Title: PE 19:1_22:6

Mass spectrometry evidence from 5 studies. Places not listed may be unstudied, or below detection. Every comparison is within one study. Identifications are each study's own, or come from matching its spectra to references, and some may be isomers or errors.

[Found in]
liver (Mus musculus) | 2 studies
skeletal muscle (Mus musculus) | 1 study
retina (Mus musculus) | 1 study
liver tumor (Mus musculus) | 1 study
brain (Mus musculus) | 1 study

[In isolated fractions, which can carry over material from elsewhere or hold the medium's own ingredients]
heart, mitochondria (Mus musculus) | 1 study